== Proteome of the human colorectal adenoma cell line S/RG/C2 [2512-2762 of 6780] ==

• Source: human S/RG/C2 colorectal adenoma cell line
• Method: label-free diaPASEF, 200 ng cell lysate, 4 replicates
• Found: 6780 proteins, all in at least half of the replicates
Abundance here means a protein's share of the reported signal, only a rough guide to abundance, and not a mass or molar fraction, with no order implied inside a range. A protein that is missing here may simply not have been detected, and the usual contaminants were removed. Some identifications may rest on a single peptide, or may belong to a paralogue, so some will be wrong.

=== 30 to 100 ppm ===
ATP-binding cassette sub-family D member 3 (ABCD3); ATP-binding cassette sub-family E member 1 (ABCE1); ATP-binding cassette sub-family F member 1 (ABCF1); Palmitoyl-protein thioesterase ABHD10, mitochondrial (ABHD10); Acyl-coenzyme A thioesterase 8 (ACOT8); Acyl-coenzyme A thioesterase 9, mitochondrial (ACOT9); Peroxisomal acyl-coenzyme A oxidase 2 (ACOX2); Long-chain-fatty-acid--CoA ligase 4 (ACSL4); Acetyl-coenzyme A synthetase 2-like, mitochondrial (ACSS1); Actin-like protein 6A (ACTL6A); Disintegrin and metalloproteinase domain-containing protein 17 (ADAM17).
Adhesion G-protein coupled receptor F1 (ADGRF1); Adenosine kinase (ADK); Aldo-keto reductase family 1 member C3 (AKR1C3); RAC-alpha serine/threonine-protein kinase (AKT1); Delta-1-pyrroline-5-carboxylate synthase (ALDH18A1); Methylmalonate-semialdehyde/malonate-semialdehyde dehydrogenase [acylating], mitochondrial (ALDH6A1); UDP-N-acetylglucosamine transferase subunit ALG13 (ALG13); Anoctamin-6 (ANO6); AP-2 complex subunit mu (AP2M1); Apolipoprotein L2 (APOL2); Rho GTPase-activating protein 17 (ARHGAP17).
AT-rich interactive domain-containing protein 1A (ARID1A); AT-rich interactive domain-containing protein 3A (ARID3A); ADP-ribosylation factor-like protein 3 (ARL3); Atlastin-2 (ATL2); Apoptosis regulator BAX (BAX); Bcl-2-binding component 3, isoforms 1/2 (BBC3); Branched-chain-amino-acid aminotransferase, mitochondrial (BCAT2); Biogenesis of lysosome-related organelles complex 1 subunit 2 (BLOC1S2); Bromodomain-containing protein 4 (BRD4); Uncharacterized protein C1orf198 (C1orf198); Uncharacterized protein C1orf226 (C1orf226).
Coiled-coil domain-containing protein 186 (CCDC186); Coiled-coil domain-containing protein 91 (CCDC91); Translation initiation factor eIF2 assembly protein (CDC123); CDKN2A-interacting protein (CDKN2AIP); Cell migration-inducing and hyaluronan-binding protein (CEMIP); Ceramide synthase 6 (CERS6); Chromosome alignment-maintaining phosphoprotein 1 (CHAMP1); Charged multivesicular body protein 2b (CHMP2B); Probable cytosolic iron-sulfur protein assembly protein CIAO1 (CIAO1); Cyclin-dependent kinases regulatory subunit 2 (CKS2); Calmin (CLMN).
CKLF-like MARVEL transmembrane domain-containing protein 4 (CMTM4); Bifunctional coenzyme A synthase (COASY); Conserved oligomeric Golgi complex subunit 7 (COG7); Conserved oligomeric Golgi complex subunit 8 (COG8); COMM domain-containing protein 10 (COMMD10); COMM domain-containing protein 3 (COMMD3); Coatomer subunit beta (COPB1); Complexin-1 (CPLX1); Carbamoyl-phosphate synthase [ammonia], mitochondrial (CPS1); Cleavage and polyadenylation specificity factor subunit 7 (CPSF7); Cold shock domain-containing protein E1 (CSDE1).
Casein kinase I isoform alpha (CSNK1A1); CTTNBP2 N-terminal-like protein (CTTNBP2NL); Protein CUSTOS (CUSTOS); Disabled homolog 2 (DAB2); Aspartate--tRNA ligase, mitochondrial (DARS2); Dynactin subunit 1 (DCTN1); DCN1-like protein 1 (DCUN1D1); Nucleolar RNA helicase 2 (DDX21); Density-regulated protein (DENR); Desumoylating isopeptidase 1 (DESI1); Delta(24)-sterol reductase (DHCR24).
Dihydrofolate reductase (DHFR); ATP-dependent RNA helicase DHX15 (DHX15); DnaJ homolog subfamily B member 6 (DNAJB6); Zinc finger protein ubi-d4 (DPF2); Dipeptidyl peptidase 2 (DPP7); Cytoplasmic dynein 1 light intermediate chain 1 (DYNC1LI1); 3-beta-hydroxysteroid-Delta(8),Delta(7)-isomerase (EBP); Ethylmalonyl-CoA decarboxylase (ECHDC1); Evolutionarily conserved signaling intermediate in Toll pathway, mitochondrial (ECSIT); Egl nine homolog 1 (EGLN1); Probable RNA-binding protein EIF1AD (EIF1AD).
Eukaryotic translation initiation factor 2 subunit 1 (EIF2S1); Eukaryotic translation initiation factor 4E-binding protein 2 (EIF4EBP2); ETS-related transcription factor Elf-1 (ELF1); Nucleoside diphosphate phosphatase ENTPD5 (ENTPD5); Mammalian ependymin-related protein 1 (EPDR1); Epiplakin (EPPK1); Epidermal growth factor receptor kinase substrate 8-like protein 1 (EPS8L1); Fatty acid 2-hydroxylase (FA2H); Protein FAM234A (FAM234A); Tumor necrosis factor receptor superfamily member 6 (FAS); Fructose-1,6-bisphosphatase 1 (FBP1).
Choline/ethanolamine transporter FLVCR1 (FLVCR1); Forkhead box protein O3 (FOXO3); Alpha-(1,3)-fucosyltransferase 4 (FUT4); Glucose-6-phosphate 1-dehydrogenase (G6PD); PDZ domain-containing protein GIPC1 (GIPC1); Alpha-galactosidase A (GLA); Golgin subfamily A member 1 (GOLGA1); G-patch domain and KOW motifs-containing protein (GPKOW); Alanine aminotransferase 2 (GPT2); 3-hydroxyanthranilate 3,4-dioxygenase (HAAO); HLA class I histocompatibility antigen, alpha chain F (HLA-F).
Histamine N-methyltransferase (HNMT); Isocitrate dehydrogenase [NAD] subunit beta, mitochondrial (IDH3B); Isopentenyl-diphosphate Delta-isomerase 1 (IDI1); Alpha-L-iduronidase (IDUA); NF-kappa-B essential modulator (IKBKG); Interleukin-18 (IL18); Importin-7 (IPO7); Inositol-tetrakisphosphate 1-kinase (ITPK1); Iodotyrosine deiodinase 1 (IYD); Keratinocyte differentiation factor 1 (KDF1); Kinesin light chain 1 (KLC1).
Importin subunit alpha-4 (KPNA3); L-2-hydroxyglutarate dehydrogenase, mitochondrial (L2HGDH); Laminin subunit alpha-3 (LAMA3); Ragulator complex protein LAMTOR3 (LAMTOR3); Lysocardiolipin acyltransferase 1 (LCLAT1); Lipid droplet-associated hydrolase (LDAH); Low-density lipoprotein receptor (LDLR); VIP36-like protein (LMAN2L); Lysosomal cobalamin transport escort protein LMBD1 (LMBRD1); Lysophospholipid acyltransferase 5 (LPCAT3); Leucine-rich repeat and IQ domain-containing protein 3 (LRRIQ3).
Mitotic spindle assembly checkpoint protein MAD1 (MAD1L1); Mitogen-activated protein kinase 14 (MAPK14); Mitogen-activated protein kinase 15 (MAPK15); Methionine--tRNA ligase, cytoplasmic (MARS1); DNA replication licensing factor MCM2 (MCM2); Mediator of RNA polymerase II transcription subunit 22 (MED22); Multiple epidermal growth factor-like domains protein 9 (MEGF9); Alpha-1,6-mannosyl-glycoprotein 2-beta-N-acetylglucosaminyltransferase (MGAT2); Methylmalonyl-CoA mutase, mitochondrial (MMUT); Large ribosomal subunit protein uL18m (MRPL18); Large ribosomal subunit protein bL21m (MRPL21).
Large ribosomal subunit protein bL28m (MRPL28); Large ribosomal subunit protein mL45 (MRPL45); Small ribosomal subunit protein uS10m (MRPS10); Small ribosomal subunit protein uS11m (MRPS11); Small ribosomal subunit protein uS3m (MRPS24); Small ribosomal subunit protein mS25 (MRPS25); Metastasis-associated protein MTA2 (MTA2); Translation initiation factor IF-3, mitochondrial (MTIF3); Mucin-like protein 1 (MUCL1); Myelin expression factor 2 (MYEF2); NAD(P)H-hydrate epimerase (NAXE).
Nuclear distribution protein nudE homolog 1 (NDE1); Nuclear factor 1 B-type (NFIB); NF-kappa-B inhibitor beta (NFKBIB); Protein Niban 2 (NIBAN2); 5'-nucleotidase domain-containing protein 1 (NT5DC1); Nucleoporin Nup43 (NUP43); Nuclear pore complex protein Nup93 (NUP93); Esterase OVCA2 (OVCA2); Bifunctional 3'-phosphoadenosine 5'-phosphosulfate synthase 2 (PAPSS2); 2',5'-phosphodiesterase 12 (PDE12); [Pyruvate dehydrogenase (acetyl-transferring)] kinase isozyme 3, mitochondrial (PDK3).
Pirin (PIR); Presequence protease, mitochondrial (PITRM1); Urokinase plasminogen activator surface receptor (PLAUR); Pleckstrin homology domain-containing family A member 6 (PLEKHA6); Phosphomevalonate kinase (PMVK); Arginine/serine-rich protein PNISR (PNISR); DNA-directed RNA polymerases I and III subunit RPAC1 (POLR1C); DNA-directed RNA polymerase I subunit RPA12 (POLR1H); Serine/threonine-protein phosphatase PP1-gamma catalytic subunit (PPP1CC); Peroxiredoxin-like 2A (PRXL2A); Presenilin-1 (PSEN1).
Proteasome subunit alpha type-3 (PSMA3); 26S proteasome non-ATPase regulatory subunit 14 (PSMD14); 26S proteasome non-ATPase regulatory subunit 5 (PSMD5); Polypyrimidine tract-binding protein 3 (PTBP3); N-acetyltaurine hydrolase (PTER); Prostaglandin E synthase 2 (PTGES2); Serine/threonine-protein phosphatase 2A activator (PTPA); Poly(U)-binding-splicing factor PUF60 (PUF60); Transcriptional regulator QRICH1 (QRICH1); Rab11 family-interacting protein 3 (RAB11FIP3); Ras-related protein Rab-33B (RAB33B).
Ras-related protein Rab-4B (RAB4B); Ras-related protein Rap-2b (RAP2B); RNA-binding protein 47 (RBM47); REST corepressor 1 (RCOR1); Reticulophagy regulator 3 (RETREG3); All-trans-retinol 13,14-reductase (RETSAT); Replication factor C subunit 4 (RFC4); E3 ubiquitin-protein ligase rififylin (RFFL); Mitochondrial Rho GTPase 2 (RHOT2); Large ribosomal subunit protein eL38 (RPL38); Ribonuclease P protein subunit p25 (RPP25).
Ribonucleoside-diphosphate reductase subunit M2 (RRM2); Ribosomal RNA processing protein 1 homolog A (RRP1); Sterol regulatory element-binding protein cleavage-activating protein (SCAP); Serine hydroxymethyltransferase, cytosolic (SHMT1); Signal-induced proliferation-associated protein 1 (SIPA1); Solute carrier family 12 member 9 (SLC12A9); Sialin (SLC17A5); Solute carrier family 35 member D3 (SLC35D3); Solute carrier family 67 member A1 (SLC67A1); Sarcolemmal membrane-associated protein (SLMAP); SAFB-like transcription modulator (SLTM).
Small acidic protein (SMAP); U4/U6.U5 small nuclear ribonucleoprotein 27 kDa protein (SNRNP27); Small nuclear ribonucleoprotein Sm D1 (SNRPD1); SNW domain-containing protein 1 (SNW1); Sorbin and SH3 domain-containing protein 1 (SORBS1); Transcription factor Sp1 (SP1); Cytospin-B (SPECC1); Spondin-1 (SPON1); Signal recognition particle 19 kDa protein (SRP19); Signal recognition particle subunit SRP68 (SRP68); START domain-containing protein 10 (STARD10).
StAR-related lipid transfer protein 5 (STARD5); Signal transducer and activator of transcription 1-alpha/beta (STAT1); Stromal interaction molecule 1 (STIM1); SURP and G-patch domain-containing protein 1 (SUGP1); Transcription elongation factor SPT4 (SUPT4H1); Surfeit locus protein 6 (SURF6); Transducin beta-like protein 2 (TBL2); THO complex subunit 7 (THOC7); TIR domain-containing adapter molecule 2 (TICAM2/TMED7); Talin-2 (TLN2); Toll-like receptor 3 (TLR3).
Translation machinery-associated protein 7 (TMA7); Transmembrane protein 126A (TMEM126A); Transmembrane protein 160 (TMEM160); Trimethyllysine dioxygenase, mitochondrial (TMLHE); Thymosin beta-10 (TMSB10); Tumor protein p53-inducible protein 11 (TP53I11); Thyroid receptor-interacting protein 6 (TRIP6); Tetraspanin-1 (TSPAN1); Testis-specific Y-encoded-like protein 1 (TSPYL1); Tetratricopeptide repeat protein 9C (TTC9C); Tubulin gamma-1 chain (TUBG1).
Ubiquitin-conjugating enzyme E2 H (UBE2H); Ubiquitin-conjugating enzyme E2 R2 (UBE2R2); Ubiquitin-conjugating enzyme E2 Z (UBE2Z); Ubiquitin domain-containing protein UBFD1 (UBFD1); UbiA prenyltransferase domain-containing protein 1 (UBIAD1); Ubiquitin-like protein 5 (UBL5); Nucleolar transcription factor 1 (UBTF); Uracil-DNA glycosylase (UNG); Unconventional prefoldin RPB5 interactor 1 (URI1); Vesicle-associated membrane protein 2 (VAMP2); Vacuolar protein sorting-associated protein 28 homolog (VPS28).
Putative WAS protein family homolog 3 (WASH3P/WASH2P); WD repeat and FYVE domain-containing protein 1 (WDFY1); WD repeat-containing protein 5 (WDR5); DNA repair protein XRCC1 (XRCC1); Synaptobrevin homolog YKT6 (YKT6); AN1-type zinc finger protein 3 (ZFAND3); MYND-type zinc finger-containing chromatin reader ZMYND8 (ZMYND8); Zinc finger protein 830 (ZNF830); Outer kinetochore KNL1 complex subunit ZWINT (ZWINT).